Title: Bos taurus GRN (Granulin)

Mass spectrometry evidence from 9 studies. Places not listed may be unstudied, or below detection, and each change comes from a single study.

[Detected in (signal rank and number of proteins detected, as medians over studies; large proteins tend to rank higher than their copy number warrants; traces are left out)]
milk (Bos mutus with Bos taurus); #23 of 410 (1 study)
cottage cheese (microbial community with Bos taurus); #110 of 700 (1 study)
milk; #88 of 410 (2 studies, 35 to 140)
yogurt (microbial community with Bos taurus); #130 of 580 (1 study)
sour cream (microbial community with Bos taurus); #180 of 400 (1 study)
Brie cheese (microbial community with Bos taurus); #340 of 1400 (1 study)
kefir (microbial community with Bos taurus); #260 of 390 (1 study)
endometrial epithelial cells; #720 of 1700 (1 study)
corpus luteum; #1100 of 1700 (1 study)
rumen epithelium; #1700 of 3000 (1 study)
testis; #2200 of 4400 (1 study)
granulosa cells; #2800 of 4100 (1 study)

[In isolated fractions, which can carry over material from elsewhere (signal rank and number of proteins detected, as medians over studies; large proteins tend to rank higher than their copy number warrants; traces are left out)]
milk, extracellular vesicles; #51 of 490 (1 study)

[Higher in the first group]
corpus luteum of German Fleckvieh dairy cows; estrous cycle day >18 vs day 13-17 (regression): 3.7-fold (n=8)

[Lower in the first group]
culture medium of knee articular cartilage explants from 1-2-week-old calves; dexamethasone vs none, both with cytokines: 2.7-fold (n=3)